**rpsB, 30S ribosomal protein S2, Citrobacter rodentium**

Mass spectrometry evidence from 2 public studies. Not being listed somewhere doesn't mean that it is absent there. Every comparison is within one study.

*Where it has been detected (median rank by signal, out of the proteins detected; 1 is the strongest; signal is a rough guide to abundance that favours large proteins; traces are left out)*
* colon epithelium (Mus musculus with Citrobacter rodentium)  #3400 of 6300 (1 study)

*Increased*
* wild-type C. rodentium-attached cells (6 dpi) vs uninfected, in EpCAM+ colonic epithelial cells sorted from distal colon of C57BL/6 mice: 13x (n=3)
* CRM12 C. rodentium-attached cells (6 dpi) vs uninfected, in EpCAM+ colonic epithelial cells sorted from distal colon of C57BL/6 mice: 4.4x (n=3)
* C. rodentium-attached vs non-attached cells, wild-type infection at 6 dpi, in EpCAM+ colonic epithelial cells sorted from distal colon of C57BL/6 mice: 9.1x (n=3)
* C. rodentium-attached vs non-attached cells, CRM12 infection at 6 dpi, in EpCAM+ colonic epithelial cells sorted from distal colon of C57BL/6 mice: 3.2x (n=3)